**CLIP1 CAP-GLY domain containing linker protein 1 in Equus caballus**

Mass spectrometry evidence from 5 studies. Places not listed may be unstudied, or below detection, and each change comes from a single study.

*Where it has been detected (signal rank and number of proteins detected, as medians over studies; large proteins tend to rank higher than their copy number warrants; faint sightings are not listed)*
  myofibroblasts	no. 190 of 3200 (1 study)
  right ventricle	no. 470 of 4600 (1 study)
  left atrium	no. 570 of 3100 (3 studies, 450 to 1300)
  left ventricle	no. 760 of 3600 (2 studies, 410 to 1100)
  right atrium	no. 800 of 3900 (2 studies, 410 to 1200)
  superficial digital flexor tendon	no. 2600 of 4600 (1 study)